Sus scrofa Serpin B5 (SERPINB5) [F1SMW3]

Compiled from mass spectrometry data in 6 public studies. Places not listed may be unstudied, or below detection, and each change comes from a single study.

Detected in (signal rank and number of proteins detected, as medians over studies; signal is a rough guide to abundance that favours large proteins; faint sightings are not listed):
- stomach pylorus | no. 240 of 3000 (1 study)
- pancreatic ductal organoids | no. 500 of 8300 (1 study)
- vocal fold | no. 500 of 1600 (1 study)
- IPEC-J2 cells (Sus scrofa with Salmonella enterica) | no. 780 of 2100 (1 study)
- IPEC-J2 cells | no. 880 of 2000 (1 study)
- cecum | no. 2100 of 3500 (1 study)
- endometrium | no. 3000 of 5100 (1 study)
- lung | no. 3700 of 6100 (1 study)

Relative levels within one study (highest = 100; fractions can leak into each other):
- distal colon 100, proximal colon 78, jejunum 40

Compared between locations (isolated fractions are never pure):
- gastrointestinal mucus of adult pig | jejunum vs proximal colon | 1.7× lower (n=3)